Slc34a2 – Sodium-dependent phosphate transport protein 2B in Rattus norvegicus [Q9JJ09]

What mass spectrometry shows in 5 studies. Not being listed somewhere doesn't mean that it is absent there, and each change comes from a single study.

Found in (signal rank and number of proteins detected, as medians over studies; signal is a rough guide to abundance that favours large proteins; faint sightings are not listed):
- bronchoalveolar lavage fluid | rank 650 of 1100 (1 study)
- lung | rank 1600 of 6400 (2 studies, 1400 to 1900)
- urine | rank 1200 of 1900 (1 study)
- kidney tubules | rank 3800 of 5900 (1 study)

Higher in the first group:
- 24 h after oleic acid vs before treatment — lung tissue of rats — 1.6× (n=3)